== Bacillus subtilis ydbA – Uncharacterized protein YdbA [P96596] ==

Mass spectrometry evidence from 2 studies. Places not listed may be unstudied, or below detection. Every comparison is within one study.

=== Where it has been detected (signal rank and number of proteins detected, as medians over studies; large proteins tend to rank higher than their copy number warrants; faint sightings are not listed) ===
- pellicle biofilm: rank 1600 of 2500 (1 study)

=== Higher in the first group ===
- 3% ethanol (60 min) vs untreated, in rsbRA/rsbS stop-codon strain — Bacillus subtilis PY79 cells with stop codons in rsbRA and rsbS and deletion of other stressosome components — quantified only in Stop ethanol (n=3)

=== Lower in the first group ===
- 20 h vs 8 h of biofilm growth — pellicle biofilm of Bacillus subtilis NCIB 3610 — 2-fold (n=3)